Title: Clustered-asparagine-rich protein (PF3D7_1236100) in Plasmodium falciparum

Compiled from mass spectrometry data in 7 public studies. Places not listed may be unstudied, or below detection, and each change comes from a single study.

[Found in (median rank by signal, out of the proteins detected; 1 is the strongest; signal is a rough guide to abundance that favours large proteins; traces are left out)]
asexual blood stage (Plasmodium falciparum with Homo sapiens) | no. 270 of 5900 (1 study)
gametocytes | no. 260 of 4300 (1 study)
cultured cells | no. 380 of 3800 (2 studies, 360 to 400)
stage V gametocytes | no. 690 of 2300 (1 study)
cultured cells (Plasmodium falciparum with Homo sapiens) | no. 980 of 2500 (1 study)

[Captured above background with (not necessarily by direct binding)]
streptavidin pull-downs from Plasmodium falciparum PfPhIL1-BirA-GFP blood-stage parasites vs streptavidin pull-downs from Plasmodium falciparum 3D7 blood-stage parasites | PhIL1-BirA-GFP with biotin vs wild-type 3D7 with biotin | 2.3× (n=2)
streptavidin pull-downs from Plasmodium falciparum 3D7-iGP stage III gametocytes grown in human erythrocytes | SPM3-BirA*-GFP pull-down vs parental control pull-down | 2.2× (n=3)